# Arabidopsis thaliana At2g37470 – Histone H2B.4 [Q9ZUS0]

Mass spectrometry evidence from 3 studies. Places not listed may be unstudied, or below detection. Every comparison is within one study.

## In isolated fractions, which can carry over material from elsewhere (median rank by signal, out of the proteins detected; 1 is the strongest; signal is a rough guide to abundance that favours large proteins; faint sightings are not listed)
leaf nuclei, nuclear extract [no. 120 of 1600 (1 study)]
inflorescence, nuclei-enriched extract [no. 500 of 3200 (1 study)]

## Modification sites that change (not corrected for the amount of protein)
K135 ubiquitination (K-ε-GG) (Q9ZUS0): 10-day-old Arabidopsis thaliana seedlings | dexamethasone (10 µM, 6 h, VND7 induction) vs mock, in VND7-VP16-GR line | 2.2x lower (n=4)